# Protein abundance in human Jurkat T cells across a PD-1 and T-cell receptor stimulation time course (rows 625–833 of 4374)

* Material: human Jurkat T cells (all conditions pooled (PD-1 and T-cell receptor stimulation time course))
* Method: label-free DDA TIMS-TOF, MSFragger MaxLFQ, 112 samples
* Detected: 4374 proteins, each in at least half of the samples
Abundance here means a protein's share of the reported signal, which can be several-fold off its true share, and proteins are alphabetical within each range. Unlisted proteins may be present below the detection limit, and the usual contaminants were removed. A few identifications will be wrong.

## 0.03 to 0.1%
Medium-chain specific acyl-CoA dehydrogenase, mitochondrial (ACADM) [P11310]; Arf-GAP domain and FG repeat-containing protein 1 (AGFG1) [P52594]; Actin-related protein 2/3 complex subunit 2 (ARPC2) [O15144]; Actin-related protein 2/3 complex subunit 5 (ARPC5) [O15511]; ATP synthase F(1) complex subunit gamma, mitochondrial (ATP5F1C) [P36542]; ATP synthase F(0) complex subunit g, mitochondrial (ATP5MG) [O75964]; Ataxin-2-like protein (ATXN2L) [Q8WWM7]; Dual E2 ubiquitin-conjugating enzyme/E3 ubiquitin-protein ligase BIRC6 (BIRC6) [Q9NR09]; Core-binding factor subunit beta (CBFB) [Q13951]; Cell cycle and apoptosis regulator protein 2 (CCAR2) [Q8N163]; T-cell surface glycoprotein CD3 epsilon chain (CD3E) [P07766]; Cyclin-dependent kinase 1 (CDK1) [P06493]; UMP-CMP kinase (CMPK1) [P30085]; Cleavage and polyadenylation specificity factor subunit 6 (CPSF6) [Q16630]; Quinone oxidoreductase (CRYZ) [Q08257]; Cold shock domain-containing protein E1 (CSDE1) [O75534]; CTP synthase 1 (CTPS1) [P17812]; Spliceosome-associated protein CWC15 homolog (CWC15) [Q9P013]; CYFIP-related Rac1 interactor B (CYRIB) [Q9NUQ9]; DNA damage-binding protein 1 (DDB1) [Q16531]; Eukaryotic translation initiation factor 2 subunit 2 (EIF2S2) [P20042]; Eukaryotic translation initiation factor 4B (EIF4B) [P23588]; Eukaryotic translation initiation factor 4 gamma 1 (EIF4G1) [Q04637].
Bifunctional glutamate/proline--tRNA ligase (EPRS1) [P07814]; EKC/KEOPS complex subunit GON7 (GON7) [Q9BXV9]; GrpE protein homolog 1, mitochondrial (GRPEL1) [Q9HAV7]; Very-long-chain (3R)-3-hydroxyacyl-CoA dehydratase 3 (HACD3) [Q9P035]; Trifunctional enzyme subunit alpha, mitochondrial (HADHA) [P40939]; Histone acetyltransferase type B catalytic subunit (HAT1) [O14929]; Vigilin (HDLBP) [Q00341]; Heat shock 70 kDa protein 1A (HSPA1A) [P0DMV8]; MICOS complex subunit MIC60 (IMMT) [Q16891]; Importin subunit alpha-1 (KPNA2) [P52292]; Protein ERGIC-53 (LMAN1) [P49257]; Leucine-rich PPR motif-containing protein, mitochondrial (LRPPRC) [P42704]; mRNA turnover protein 4 homolog (MRTO4) [Q9UKD2]; Bifunctional methylenetetrahydrofolate dehydrogenase/cyclohydrolase, mitochondrial (MTHFD2) [P13995]; N-alpha-acetyltransferase 15, NatA auxiliary subunit (NAA15) [Q9BXJ9]; NADH dehydrogenase [ubiquinone] 1 beta subcomplex subunit 9 (NDUFB9) [Q9Y6M9]; NSFL1 cofactor p47 (NSFL1C) [Q9UNZ2]; Nuclear mitotic apparatus protein 1 (NUMA1) [Q14980]; Nucleoporin NUP35 (NUP35) [Q8NFH5]; Nuclear transport factor 2 (NUTF2) [P61970]; 2'-5'-oligoadenylate synthase 2 (OAS2) [P29728]; Protein-L-isoaspartate(D-aspartate) O-methyltransferase (PCMT1) [P22061]; Protein disulfide-isomerase A6 (PDIA6) [Q15084].
6-phosphogluconolactonase (PGLS) [O95336]; Prohibitin 1 (PHB1) [P35232]; DNA-directed RNA polymerases I, II, and III subunit RPABC1 (POLR2E) [P19388]; DNA-directed RNA polymerase II subunit RPB11-a (POLR2J) [P52435]; DNA-dependent protein kinase catalytic subunit (PRKDC) [P78527]; Proteasome subunit beta type-8 (PSMB8) [P28062]; 26S proteasome non-ATPase regulatory subunit 1 (PSMD1) [Q99460]; 26S proteasome non-ATPase regulatory subunit 14 (PSMD14) [O00487]; 26S proteasome non-ATPase regulatory subunit 3 (PSMD3) [O43242]; 26S proteasome non-ATPase regulatory subunit 5 (PSMD5) [Q16401]; Proteasome activator complex subunit 2 (PSME2) [Q9UL46]; Ras-related protein Rab-1B (RAB1B) [Q9H0U4]; Ras-related protein Rab-2A (RAB2A) [P61019]; RNA-binding protein 8A (RBM8A) [Q9Y5S9]; Ribonuclease inhibitor (RNH1) [P13489]; Ribosomal L1 domain-containing protein 1 (RSL1D1) [O76021]; RuvB-like 2 (RUVBL2) [Q9Y230]; Succinate dehydrogenase [ubiquinone] flavoprotein subunit, mitochondrial (SDHA) [P31040]; Septin-9 (SEPTIN9) [Q9UHD8]; Splicing factor 3A subunit 2 (SF3A2) [Q15428]; Small glutamine-rich tetratricopeptide repeat-containing protein alpha (SGTA) [O43765]; Mitochondrial 2-oxoglutarate/malate carrier protein (SLC25A11) [Q02978]; Structural maintenance of chromosomes protein 2 (SMC2) [O95347].
U5 small nuclear ribonucleoprotein 200 kDa helicase (SNRNP200) [O75643]; Sorting nexin-5 (SNX5) [Q9Y5X3]; Sortilin-related receptor (SORL1) [Q92673]; Activated RNA polymerase II transcriptional coactivator p15 (SUB1) [P53999]; Succinate--CoA ligase [ADP/GDP-forming] subunit alpha, mitochondrial (SUCLG1) [P53597]; Protein SGT1 homolog (SUGT1) [Q9Y2Z0]; Small ubiquitin-related modifier 1 (SUMO1) [P63165]; Very-long-chain enoyl-CoA reductase (TECR) [Q9NZ01]; Thyroid hormone receptor-associated protein 3 (THRAP3) [Q9Y2W1]; Lamina-associated polypeptide 2, isoform alpha (TMPO) [P42166]; Transportin-1 (TNPO1) [Q92973]; Tubulin--tyrosine ligase-like protein 12 (TTLL12) [Q14166]; Valine--tRNA ligase (VARS1) [P26640].

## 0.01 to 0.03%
ATP-binding cassette sub-family E member 1 (ABCE1) [P61221]; Alpha-actinin-1 (ACTN1) [P12814]; Alpha-centractin (ACTR1A) [P61163]; Acylphosphatase-1 (ACYP1) [P07311]; Proteasomal ubiquitin receptor ADRM1 (ADRM1) [Q16186]; Aminoacyl tRNA synthase complex-interacting multifunctional protein 1 (AIMP1) [Q12904]; Annexin A11 (ANXA11) [P50995]; AP-2 complex subunit mu (AP2M1) [Q96CW1]; Isoaspartyl peptidase/L-asparaginase (ASRGL1) [Q7L266]; Sarcoplasmic/endoplasmic reticulum calcium ATPase 2 (ATP2A2) [P16615]; V-type proton ATPase subunit B, brain isoform (ATP6V1B2) [P21281]; V-type proton ATPase subunit E 1 (ATP6V1E1) [P36543]; Ataxin-10 (ATXN10) [Q9UBB4]; Bleomycin hydrolase (BLMH) [Q13867]; Coiled-coil and C2 domain-containing protein 1A (CC2D1A) [Q6P1N0]; Protein CDV3 homolog (CDV3) [Q9UKY7]; Chromodomain-helicase-DNA-binding protein 4 (CHD4) [Q14839]; CDGSH iron-sulfur domain-containing protein 1 (CISD1) [Q9NZ45]; Cyclin-dependent kinases regulatory subunit 2 (CKS2) [P33552]; Clathrin light chain A (CLTA) [P09496]; Calponin-2 (CNN2) [Q99439]; Catechol O-methyltransferase (COMT) [P21964]; Coatomer subunit beta' (COPB2) [P35606].
Coatomer subunit epsilon (COPE) [O14579]; Cytokine receptor-like factor 3 (CRLF3) [Q8IUI8]; Cleavage stimulation factor subunit 2 (CSTF2) [P33240]; Cytochrome b5 type B (CYB5B) [O43169]; ATP-dependent RNA helicase DDX1 (DDX1) [Q92499]; ATP-dependent RNA helicase DDX42 (DDX42) [Q86XP3]; Probable ATP-dependent RNA helicase DDX46 (DDX46) [Q7L014]; Probable ATP-dependent RNA helicase DDX6 (DDX6) [P26196]; Protein DEK (DEK) [P35659]; Dystonin (DST) [Q03001]; Cytoplasmic dynein 1 heavy chain 1 (DYNC1H1) [Q14204]; EF-hand domain-containing protein D2 (EFHD2) [Q96C19]; Eukaryotic translation initiation factor 3 subunit G (EIF3G) [O75821]; Eukaryotic translation initiation factor 4E (EIF4E) [P06730]; Eukaryotic translation initiation factor 4 gamma 2 (EIF4G2) [P78344]; Engulfment and cell motility protein 1 (ELMO1) [Q92556]; Endoplasmic reticulum resident protein 29 (ERP29) [P30040]; Electron transfer flavoprotein subunit beta (ETFB) [P38117]; Ena/VASP-like protein (EVL) [Q9UI08]; Fatty acid synthase (FASN) [P49327]; Flap endonuclease 1 (FEN1) [P39748]; Glutaredoxin-3 (GLRX3) [O76003]; Glutamate dehydrogenase 1, mitochondrial (GLUD1) [P00367].
Glia maturation factor gamma (GMFG) [O60234]; Aspartate aminotransferase, cytoplasmic (GOT1) [P17174]; General transcription factor IIF subunit 2 (GTF2F2) [P13984]; Peroxisomal multifunctional enzyme type 2 (HSD17B4) [P51659]; Hypoxia up-regulated protein 1 (HYOU1) [Q9Y4L1]; Ras GTPase-activating-like protein IQGAP1 (IQGAP1) [P46940]; Isovaleryl-CoA dehydrogenase, mitochondrial (IVD) [P26440]; Kinesin-1 heavy chain (KIF5B) [P33176]; Delta(14)-sterol reductase LBR (LBR) [Q14739]; Leucine-rich repeat-containing protein 47 (LRRC47) [Q8N1G4]; U6 snRNA-associated Sm-like protein LSm8 (LSM8) [O95777]; Dual specificity mitogen-activated protein kinase kinase 1 (MAP2K1) [Q02750]; MOB kinase activator 1B (MOB1B) [Q7L9L4]; Metallothionein-2 (MT2A) [P02795]; Metastasis-associated protein MTA2 (MTA2) [O94776]; Myosin-10 (MYH10) [P35580]; Unconventional myosin-XVIIIa (MYO18A) [Q92614]; Alpha-soluble NSF attachment protein (NAPA) [P54920]; Acyl carrier protein, mitochondrial (NDUFAB1) [O14561]; Ninein (NIN) [Q8N4C6]; Protein NipSnap homolog 1 (NIPSNAP1) [Q9BPW8]; Neurolysin, mitochondrial (NLN) [Q9BYT8]; Sterol-4-alpha-carboxylate 3-dehydrogenase, decarboxylating (NSDHL) [Q15738].
Vesicle-fusing ATPase (NSF) [P46459]; Osteoclast-stimulating factor 1 (OSTF1) [Q92882]; Protein kinase C and casein kinase substrate in neurons protein 2 (PACSIN2) [Q9UNF0]; Programmed cell death 6-interacting protein (PDCD6IP) [Q8WUM4]; Pyruvate dehydrogenase E1 component subunit beta, mitochondrial (PDHB) [P11177]; Phosphopentomutase (PGM2) [Q96G03]; Membrane-associated progesterone receptor component 2 (PGRMC2) [O15173]; Perilipin-3 (PLIN3) [O60664]; Phosphomannomutase 2 (PMM2) [O15305]; Proteasome maturation protein (POMP) [Q9Y244]; Inorganic pyrophosphatase 2, mitochondrial (PPA2) [Q9H2U2]; Protein phosphatase 1G (PPM1G) [O15355]; Protein phosphatase 1 regulatory subunit 14B (PPP1R14B) [Q96C90]; Serine/threonine-protein phosphatase 2A 55 kDa regulatory subunit B alpha isoform (PPP2R2A) [P63151]; Peroxiredoxin-4 (PRDX4) [Q13162]; cAMP-dependent protein kinase catalytic subunit alpha (PRKACA) [P17612]; Protein kinase C alpha type (PRKCA) [P17252]; PC4 and SFRS1-interacting protein (PSIP1) [O75475]; 26S proteasome regulatory subunit 10B (PSMC6) [P62333]; 26S proteasome non-ATPase regulatory subunit 7 (PSMD7) [P51665]; Glutamine--tRNA ligase (QARS1) [P47897]; Ras-related protein Rab-7a (RAB7A) [P51149]; UV excision repair protein RAD23 homolog A (RAD23A) [P54725].
Rap1 GTPase-GDP dissociation stimulator 1 (RAP1GDS1) [P52306]; RNA-binding protein 4 (RBM4) [Q9BWF3]; E3 ubiquitin-protein ligase RBX1 (RBX1) [P62877]; Replication factor C subunit 3 (RFC3) [P40938]; Replication protein A 14 kDa subunit (RPA3) [P35244]; Dolichyl-diphosphooligosaccharide--protein glycosyltransferase subunit 2 (RPN2) [P04844]; Reticulon-4 (RTN4) [Q9NQC3]; Serine--tRNA ligase, cytoplasmic (SARS1) [P49591]; Septin-1 (SEPTIN1) [Q8WYJ6]; Septin-2 (SEPTIN2) [Q15019]; SRA stem-loop-interacting RNA-binding protein, mitochondrial (SLIRP) [Q9GZT3]; U1 small nuclear ribonucleoprotein C (SNRPC) [P09234]; Small nuclear ribonucleoprotein G (SNRPG) [P62308]; Signal recognition particle receptor subunit beta (SRPRB) [Q9Y5M8]; Tubulin-folding cofactor B (TBCB) [Q99426]; Thymocyte nuclear protein 1 (THYN1) [Q9P016]; Mitochondrial import inner membrane translocase subunit Tim13 (TIMM13) [Q9Y5L4]; TIP41-like protein (TIPRL) [O75663]; Transmembrane emp24 domain-containing protein 10 (TMED10) [P49755]; Transmembrane emp24 domain-containing protein 2 (TMED2) [Q15363]; Tumor protein D54 (TPD52L2) [O43399]; Tripeptidyl-peptidase 2 (TPP2) [P29144]; Twinfilin-2 (TWF2) [Q6IBS0].
Thioredoxin domain-containing protein 17 (TXNDC17) [Q9BRA2]; Ubiquitin-like modifier-activating enzyme 6 (UBA6) [A0AVT1]; (E3-independent) E2 ubiquitin-conjugating enzyme (UBE2O) [Q9C0C9]; E3 ubiquitin-protein ligase UBR4 (UBR4) [Q5T4S7]; Ubiquitin carboxyl-terminal hydrolase isozyme L3 (UCHL3) [P15374]; Regulator of nonsense transcripts 1 (UPF1) [Q92900]; Vacuolar protein sorting-associated protein VTA1 homolog (VTA1) [Q9NP79]; Tryptophan--tRNA ligase, cytoplasmic (WARS1) [P23381]; Ribosome biogenesis protein WDR12 (WDR12) [Q9GZL7]; Exportin-1 (XPO1) [O14980]; Tyrosine-protein kinase ZAP-70 (ZAP70) [P43403]; DBIRD complex subunit ZNF326 (ZNF326) [Q5BKZ1].